Title: LOC102162486 (putative RNA-binding protein Luc7-like 2 isoform X8) in Sus scrofa

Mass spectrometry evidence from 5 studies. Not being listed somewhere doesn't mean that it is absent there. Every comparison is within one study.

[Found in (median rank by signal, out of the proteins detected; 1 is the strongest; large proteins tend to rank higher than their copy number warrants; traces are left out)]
- lung; #1200 of 4600 (1 study)
- airway leukocytes; #880 of 2400 (1 study)
- lung lower lobe; #1100 of 3200 (1 study)
- lung upper lobe; #1200 of 2900 (1 study)
- artery; #1100 of 2100 (1 study)
- lung; #1200 of 2400 (1 study)
- liver; #1900 of 5600 (1 study)